**IQGAP1 – IQ motif containing GTPase activating protein 1, Oryctolagus cuniculus**

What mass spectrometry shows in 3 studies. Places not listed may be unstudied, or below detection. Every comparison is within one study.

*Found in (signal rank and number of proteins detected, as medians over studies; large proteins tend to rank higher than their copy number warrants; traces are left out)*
- heart left ventricle  #210 of 4300 (1 study)
- liver (Oryctolagus cuniculus with Rabbit haemorrhagic disease virus)  #830 of 1200 (1 study)

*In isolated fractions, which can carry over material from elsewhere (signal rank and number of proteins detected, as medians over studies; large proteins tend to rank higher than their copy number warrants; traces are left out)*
- sperm, membranes  #150 of 680 (1 study)